== Chlorocebus sabaeus EIF3I Eukaryotic translation initiation factor 3 subunit I [A0A0D9S7X4] ==

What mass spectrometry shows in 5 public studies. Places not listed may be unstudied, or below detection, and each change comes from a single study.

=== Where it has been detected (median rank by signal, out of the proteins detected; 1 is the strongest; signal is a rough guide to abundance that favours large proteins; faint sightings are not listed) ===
* Vero E6 cells (Chlorocebus sabaeus with Severe acute respiratory syndrome coronavirus 2) | rank 540 of 4300 (4 studies, 310 to 840)
* COS-7 cells | rank 940 of 7900 (1 study)
* Vero E6 cells | rank 800 of 5100 (2 studies, 330 to 1300)